DG 39:1

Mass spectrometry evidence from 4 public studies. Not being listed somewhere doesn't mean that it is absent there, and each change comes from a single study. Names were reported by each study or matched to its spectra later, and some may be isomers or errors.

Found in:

- sciatic nerve (Mus musculus): 1 study
- cerebral cortex (Mus musculus): 1 study
- inguinal adipose tissue (Mus musculus): 1 study
- perigonadal adipose tissue (Mus musculus): 1 study
- distal colon (Rattus norvegicus): 1 study

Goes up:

- aged (112 weeks) vs young (8 weeks) [cerebral cortex of male C57BL/6J mice]: 2× (n=5)